Title: Gallus gallus PARD6B – PAR6B

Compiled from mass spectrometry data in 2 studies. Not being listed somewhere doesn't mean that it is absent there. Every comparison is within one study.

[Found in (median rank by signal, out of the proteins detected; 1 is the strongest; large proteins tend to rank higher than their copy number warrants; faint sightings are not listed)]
  chondrogenic micromass culture; #2400 of 5900 (1 study)

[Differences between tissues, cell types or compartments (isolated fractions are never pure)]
  Gallus gallus embryo cells | migrasomes (collagen) vs cell body | 1.7-fold lower (n=3)
  Gallus gallus embryo cells | migrasomes (trypsin) vs cell body | 1.8-fold lower (n=2)